**nex-3 Annexin, Caenorhabditis elegans [Q27473]**

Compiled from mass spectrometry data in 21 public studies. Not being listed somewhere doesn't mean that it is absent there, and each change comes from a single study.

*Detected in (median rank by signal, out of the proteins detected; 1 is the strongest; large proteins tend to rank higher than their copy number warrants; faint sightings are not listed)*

whole organism: #670 of 3800 (7 studies, 270 to 1600)
young adult: #870 of 5200 (2 studies, 830 to 910)
adult worm: #620 of 2100 (1 study)
whole animal: #1000 of 4700 (4 studies, 300 to 1100)
whole body: #1200 of 5100 (5 studies, 510 to 3100)
whole worm: #750 of 1400 (1 study)

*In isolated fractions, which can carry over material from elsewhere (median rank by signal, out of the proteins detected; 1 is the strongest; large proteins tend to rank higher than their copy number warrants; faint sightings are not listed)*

whole animal, polysomes: #690 of 2900 (1 study)
whole animal, insoluble fraction: #910 of 3900 (1 study)

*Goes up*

single whole adult Caenorhabditis elegans worms | adult day 10 vs adult day 1 | 3× (n=10)
single whole adult Caenorhabditis elegans worms | adult day 5 vs adult day 1 | 2.2× (n=11)
whole L1 larvae of Caenorhabditis elegans (wild type N2) | UV-B (60 mJ/cm2, 6 h) vs mock treatment | 1.9× (n=5)
whole L1 larvae of Caenorhabditis elegans lin-52(n771) mutants | UV-B (60 mJ/cm2, 6 h) vs mock treatment | 2× (n=5)
insoluble protein aggregates from Caenorhabditis elegans | day 6 vs day 0, wild type | 3.5× (n=3)
whole adult C. elegans worms | day 5 vs day 1 of adulthood, wild type | 1.8× (n=4)
whole adult C. elegans worms | day 15 vs day 1 of adulthood, wild type | 2.8× (n=4)
whole adult Caenorhabditis elegans worms fed E. coli HT115 | adult day 12 vs adult day 2, both control RNAi | 4× (n=5)
whole 4-day-old adult Caenorhabditis elegans EG1285 unc-47p::GFP GABAergic reporter worms | 200 µg/mL silica nanoparticles vs water mock control | 1.7× (n=6)